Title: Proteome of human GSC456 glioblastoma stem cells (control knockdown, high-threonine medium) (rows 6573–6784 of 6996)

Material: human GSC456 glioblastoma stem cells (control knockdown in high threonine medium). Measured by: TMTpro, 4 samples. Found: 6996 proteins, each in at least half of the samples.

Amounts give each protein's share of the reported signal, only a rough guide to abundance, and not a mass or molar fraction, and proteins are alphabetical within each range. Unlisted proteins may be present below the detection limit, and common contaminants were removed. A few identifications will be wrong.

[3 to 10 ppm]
symbol	accession	protein name
ABCA5	Q8WWZ7	Cholesterol transporter ABCA5
ACTB	A0A2R8Y793	Actin, cytoplasmic 1
ACTBL2	Q562R1	Beta-actin-like protein 2
ACTR6	F8VSD1	Actin-related protein 6
ADGRA3	Q8IWK6	Adhesion G protein-coupled receptor A3
ADGRB1	O14514	Adhesion G protein-coupled receptor B1
AP1S1	A0A2R8YGH5	AP complex subunit sigma
AP4B1	B1ALD0	AP complex subunit beta
AP5S1	Q9NUS5	AP-5 complex subunit sigma-1
ARHGAP32	A7KAX9	Rho GTPase-activating protein 32
ARMCX4	Q5H9R4	Armadillo repeat-containing X-linked protein 4
ARSK	Q6UWY0	Arylsulfatase K
B3GALT6	Q96L58	Beta-1,3-galactosyltransferase 6
BAP1	F8W6N3	Ubiquitin carboxyl-terminal hydrolase
BBS4	Q96RK4	BBSome complex member BBS4
BDH1	Q02338	D-beta-hydroxybutyrate dehydrogenase, mitochondrial
BEND3	Q5T5X7	BEN domain-containing protein 3
BRCA1	P38398	Breast cancer type 1 susceptibility protein
BRPF1	P55201	Peregrin
C16orf96	A6NNT2	Uncharacterized protein C16orf96
C1GALT1C1	Q96EU7	C1GALT1-specific chaperone 1
C4orf33	Q8N1A6	UPF0462 protein C4orf33
CAMKMT	Q7Z624	Calmodulin-lysine N-methyltransferase
CARNMT1	Q8N4J0	Carnosine N-methyltransferase
CBX6	O95503	Chromobox protein homolog 6
CCDC92	F5H2Z7	Coiled-coil domain-containing protein 92
CDK17	Q00537	Cyclin-dependent kinase 17
CELF6	Q96J87	CUGBP Elav-like family member 6
CELSR3	Q9NYQ7	Cadherin EGF LAG seven-pass G-type receptor 3
CERK	Q8TCT0	Ceramide kinase
CES2	O00748	Cocaine esterase
CHCHD5	Q9BSY4	Coiled-coil-helix-coiled-coil-helix domain-containing protein 5
CHRM3	P20309	Muscarinic acetylcholine receptor M3
CHST11	Q9NPF2	Carbohydrate sulfotransferase 11
CNTLN	Q9NXG0	Centlein
COX18	Q8N8Q8	Cytochrome c oxidase assembly protein COX18, mitochondrial
CPE	P16870	Carboxypeptidase E
CPNE4	Q96A23	Copine-4
CSNK1G3	Q9Y6M4	Casein kinase I isoform gamma-3
CYB5D2	Q8WUJ1	Neuferricin
CYBRD1	Q53TN4	Plasma membrane ascorbate-dependent reductase CYBRD1
DDX59	Q5T1V6	Probable ATP-dependent RNA helicase DDX59
DENND4B	O75064	DENN domain-containing protein 4B
DGCR2	B7Z3C4	DiGeorge syndrome critical region gene 2, isoform CRA_c
DHDDS	Q86SQ9	Dehydrodolichyl diphosphate synthase complex subunit DHDDS
DSTYK	Q6XUX3	Dual serine/threonine and tyrosine protein kinase
DUS4L	O95620	tRNA-dihydrouridine(20a/20b) synthase [NAD(P)+]-like
DYNLT3	A6NGJ0	Dynein light chain Tctex-type 3
EFCAB7	A8K855	EF-hand calcium-binding domain-containing protein 7
ENTPD4	Q9Y227	Ectonucleoside triphosphate diphosphohydrolase 4
EPC1	Q9H2F5	Enhancer of polycomb homolog 1
EPC2	Q52LR7	Enhancer of polycomb homolog 2
ERBB2	J3QLU9	Receptor protein-tyrosine kinase
ETV6	P41212	Transcription factor ETV6
EXTL2	Q9UBQ6	Exostosin-like 2
FAM171A2	A8MVW0	Protein FAM171A2
FAM210B	Q96KR6	Protein FAM210B, mitochondrial
FAM53C	Q9NYF3	Protein FAM53C
FBXW11	Q9UKB1	F-box/WD repeat-containing protein 11
FBXW2	Q9UKT8	F-box/WD repeat-containing protein 2
FGFRL1	Q8N441	Fibroblast growth factor receptor-like 1
FGGY	A0A0U1RRB9	FGGY carbohydrate kinase domain-containing protein
FHIT	P49789	Bis(5'-adenosyl)-triphosphatase
FOXJ2	Q9P0K8	Forkhead box protein J2
FZD2	Q14332	Frizzled-2
GARRE1	O15063	Granule associated Rac and RHOG effector protein 1
GCOM2	Q9BZD3	Putative GRINL1B complex locus protein 2
GDAP1L1	H0Y6A7	Ganglioside-induced differentiation-associated protein 1-like 1
GDAP2	Q9NXN4	Ganglioside-induced differentiation-associated protein 2
GEMIN7	Q9H840	Gem-associated protein 7
GFOD2	Q3B7J2	Glucose-fructose oxidoreductase domain-containing protein 2
GNB1L	Q9BYB4	Guanine nucleotide-binding protein subunit beta-like protein 1
GNPTG	Q9UJJ9	N-acetylglucosamine-1-phosphotransferase subunit gamma
GPATCH2	Q9NW75	G patch domain-containing protein 2
GPN3	Q9UHW5	GPN-loop GTPase 3
GTF2H5	Q6ZYL4	General transcription factor IIH subunit 5
GTPBP8	Q8N3Z3	GTP-binding protein 8
HMBOX1	E5RGZ2	Homeobox-containing protein 1
HOMEZ	Q8IX15	Homeobox and leucine zipper protein Homez
HSP90AA5P	Q58FG0	Putative heat shock protein HSP 90-alpha A5
HYCC1	Q9BYI3	Hyccin
ICE1	Q9Y2F5	Little elongation complex subunit 1
IFI30	P13284	Gamma-interferon-inducible lysosomal thiol reductase
IFT172	Q9UG01	Intraflagellar transport protein 172 homolog
IFT46	Q9NQC8	Intraflagellar transport protein 46 homolog
IFT80	Q9P2H3	Intraflagellar transport protein 80 homolog
JAK1	P23458	Tyrosine-protein kinase JAK1
KAT2B	Q92831	Histone acetyltransferase KAT2B
KCTD17	A0A087WX35	BTB/POZ domain-containing protein KCTD17
KDELR3	O43731	ER lumen protein-retaining receptor 3
KIF2B	Q8N4N8	Kinesin-like protein KIF2B
KIFC3	F5H3M2	Kinesin-like protein
KPTN	Q9Y664	KICSTOR complex protein kaptin
LENG9	Q96B70	Leukocyte receptor cluster member 9
MAN1A1	P33908	Mannosyl-oligosaccharide 1,2-alpha-mannosidase IA
MAPKAP1	Q9BPZ7	Target of rapamycin complex 2 subunit MAPKAP1
MCEE	Q96PE7	Methylmalonyl-CoA epimerase, mitochondrial
MED21	Q13503	Mediator of RNA polymerase II transcription subunit 21
METAP1D	Q6UB28	Methionine aminopeptidase 1D, mitochondrial
METTL17	Q9H7H0	Ribosome assembly protein METTL17, mitochondrial
MGAT1	P26572	Alpha-1,3-mannosyl-glycoprotein 2-beta-N-acetylglucosaminyltransferase
MINDY3	Q9H8M7	Ubiquitin carboxyl-terminal hydrolase MINDY-3
MINOS1	A0A087WU07	MICOS complex subunit MIC10
MND1	Q9BWT6	Meiotic nuclear division protein 1 homolog
MOB2	A0A087WVS8	MOB kinase activator 2
MSRB2	Q9Y3D2	Methionine-R-sulfoxide reductase B2, mitochondrial
MTIF3	Q9H2K0	Translation initiation factor IF-3, mitochondrial
NAAA	Q02083	N-acylethanolamine-hydrolyzing acid amidase
NARF	Q9UHQ1	Nuclear prelamin A recognition factor
NCOA1	B5MCN7	Nuclear receptor coactivator 1
NCOA3	Q9Y6Q9	Nuclear receptor coactivator 3
NFATC3	H3BRS1	Nuclear factor of-activated T-cells, cytoplasmic 3
NOTCH2	Q04721	Neurogenic locus notch homolog protein 2
NPC2	G3V3E8	NPC intracellular cholesterol transporter 2
NRGN	Q92686	Neurogranin
NSD3	Q9BZ95	Histone-lysine N-methyltransferase NSD3
OAS1	P00973	2'-5'-oligoadenylate synthase 1
OTULINL	Q9NUU6	Inactive ubiquitin thioesterase OTULINL
PAFAH2	Q99487	Platelet-activating factor acetylhydrolase 2, cytoplasmic
PANK3	Q9H999	Pantothenate kinase 3
PARS2	Q7L3T8	Probable proline--tRNA ligase, mitochondrial
PDE6D	O43924	Retinal rod rhodopsin-sensitive cGMP 3',5'-cyclic phosphodiesterase subunit delta
PGBD5	Q8N414	PiggyBac transposable element-derived protein 5
PHC3	Q8NDX5	Polyhomeotic-like protein 3
PHF21A	Q96BD5	PHD finger protein 21A
PHLPP1	O60346	PH domain leucine-rich repeat-containing protein phosphatase 1
PI4K2B	Q8TCG2	Phosphatidylinositol 4-kinase type 2-beta
PIGN	K7ELE1	GPI ethanolamine phosphate transferase 1
PIGQ	B8ZZ31	Phosphatidylinositol N-acetylglucosaminyltransferase subunit Q
PIK3C2B	F5GWN5	Phosphatidylinositol 4-phosphate 3-kinase C2 domain-containing subunit beta
pk	D4Q8H0	Mitogen-activated protein kinase kinase kinase MLT
PLAT	P00750	Tissue-type plasminogen activator
PLD1	Q13393	Phospholipase D1
PLEKHA3	Q9HB20	Pleckstrin homology domain-containing family A member 3
PLEKHG2	Q9H7P9	Pleckstrin homology domain-containing family G member 2
POLD4	Q9HCU8	DNA polymerase delta subunit 4
PORCN	Q9H237	Protein-serine O-palmitoleoyltransferase porcupine
PPFIA3	O75145	Liprin-alpha-3
PPP1R37	O75864	Protein phosphatase 1 regulatory subunit 37
PPP2R2B	Q00005	Serine/threonine-protein phosphatase 2A 55 kDa regulatory subunit B beta isoform
PRPF18	Q99633	Pre-mRNA-splicing factor 18
PUS7L	Q9H0K6	Pseudouridylate synthase PUS7L
PXYLP1	B7Z4T2	2-phosphoxylose phosphatase 1
RAB3B	P20337	Ras-related protein Rab-3B
RAB9B	Q9NP90	Ras-related protein Rab-9B
RASSF8	Q8NHQ8	Ras association domain-containing protein 8
RBBP8	Q99708	DNA endonuclease RBBP8
RBM41	Q96IZ5	RNA-binding protein 41
RBM4B	Q9BQ04	RNA-binding protein 4B
REC8	O95072	Meiotic recombination protein REC8 homolog
REEP4	Q9H6H4	Receptor expression-enhancing protein 4
RETREG1	Q9H6L5	Reticulophagy regulator 1
RHBDD3	Q9Y3P4	Rhomboid domain-containing protein 3
RHBDF2	Q6PJF5	Inactive rhomboid protein 2
RIPK2	O43353	Receptor-interacting serine/threonine-protein kinase 2
RNF130	E5RI87	E3 ubiquitin-protein ligase RNF130
ROGDI	Q9GZN7	Protein rogdi homolog
RRAGA	Q7L523	Ras-related GTP-binding protein A
SEC14L3	Q9UDX4	SEC14-like protein 3
SELENOF	A0A087X1G7	Selenoprotein F
SESN2	P58004	Sestrin-2
SETD9	Q8NE22	SET domain-containing protein 9
SIK2	Q9H0K1	Serine/threonine-protein kinase SIK2
SLC25A18	Q9H1K4	Mitochondrial glutamate carrier 2
SLC26A11	Q86WA9	Sodium-independent sulfate anion transporter
SLC27A2	G3V1R7	Solute carrier family 27 (Fatty acid transporter), member 2, isoform CRA_b
SLC35A2	P78381	UDP-galactose translocator
SLC41A3	Q96GZ6	Solute carrier family 41 member 3
SLCO2A1	Q92959	Solute carrier organic anion transporter family member 2A1
SLX4IP	Q5VYV7	Protein SLX4IP
SNTA1	Q13424	Alpha-1-syntrophin
SNX21	Q5JZH3	Sorting nexin-21
SOS2	Q07890	Son of sevenless homolog 2
SPAG5	Q96R06	Sperm-associated antigen 5
SPOUT1	Q5T280	28S rRNA (uridine-N(3))-methyltransferase
SPTY2D1	Q68D10	Protein SPT2 homolog
SUPT3H	O75486	Transcription initiation protein SPT3 homolog
SYNE3	Q6ZMZ3	Nesprin-3
TADA1	Q96BN2	Transcriptional adapter 1
TBCEL	Q5QJ74	Tubulin-specific chaperone cofactor E-like protein
TCTN1	Q2MV58	Tectonic-1
TDRD7	Q8NHU6	Tudor domain-containing protein 7
TEPSIN	A0A1B0GV70	AP-4 complex accessory subunit Tepsin
TFEB	B1AKB4	cDNA FLJ37742 fis, clone BRHIP2022054, highly similar to Transcription factor EB
THBS2	P35442	Thrombospondin-2
THBS3	P49746	Thrombospondin-3
TINF2	B4DFJ1	cDNA FLJ53728, highly similar to TERF1-interacting nuclear factor 2
TMEM120B	H0YG77	Transmembrane protein 120B
TMEM132A	Q24JP5	Transmembrane protein 132A
TMEM179B	Q7Z7N9	Transmembrane protein 179B
TRAF1	Q13077	TNF receptor-associated factor 1
TRIT1	Q9H3H1	tRNA dimethylallyltransferase
TRMT13	Q9NUP7	tRNA:m(4)X modification enzyme TRM13 homolog
TSC22D1	Q15714	TSC22 domain family protein 1
TSPAN9	O75954	Tetraspanin-9
TSR3	Q9UJK0	18S rRNA aminocarboxypropyltransferase
TUBA8	C9J2C0	Tubulin alpha chain
TYRO3	Q06418	Tyrosine-protein kinase receptor TYRO3
UBE2B	P63146	Ubiquitin-conjugating enzyme E2 B
USP6NL	Q92738	USP6 N-terminal-like protein
VPS72	Q15906	Vacuolar protein sorting-associated protein 72 homolog
WASHC3	F5GZ97	WASH complex subunit 3
WDR20	Q8TBZ3	WD repeat-containing protein 20
WDR37	Q9Y2I8	WD repeat-containing protein 37
XPA	P23025	DNA repair protein complementing XP-A cells
XPR1	Q9UBH6	Solute carrier family 53 member 1
ZNF16	P17020	Zinc finger protein 16
ZNF407	Q9C0G0	Zinc finger protein 407
ZNF627	Q7L945	Zinc finger protein 627
ZNF660	Q6AZW8	Zinc finger protein 660
ZNF782	Q6ZMW2	Zinc finger protein 782
ZNF800	Q2TB10	Zinc finger protein 800